Title: Arabidopsis thaliana APE1L DNA-(apurinic or apyrimidinic site) endonuclease [Q5XF07]

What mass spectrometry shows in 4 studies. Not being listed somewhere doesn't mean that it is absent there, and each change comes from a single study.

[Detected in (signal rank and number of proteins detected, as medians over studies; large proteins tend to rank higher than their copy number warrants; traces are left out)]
embryo: no. 830 of 1900 (1 study)
whole plant: no. 4300 of 10000 (1 study)
cell suspension culture: no. 3300 of 4800 (1 study)

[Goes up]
phosphate vs phosphate-starved — Arabidopsis thaliana suspension cell cultures — 1.7-fold (n=4)
phosphate vs phosphite — Arabidopsis thaliana suspension cell cultures — 1.6-fold (n=4)